Ecm29 proteasome adaptor and scaffold (ECPAS) in Macaca fascicularis

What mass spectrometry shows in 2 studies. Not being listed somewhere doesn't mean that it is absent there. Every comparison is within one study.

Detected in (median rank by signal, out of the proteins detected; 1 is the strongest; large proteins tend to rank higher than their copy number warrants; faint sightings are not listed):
* spinal cord | rank 1000 of 5200 (1 study)
* cerebral cortex | rank 1400 of 5300 (1 study)
* liver | rank 2600 of 4300 (1 study)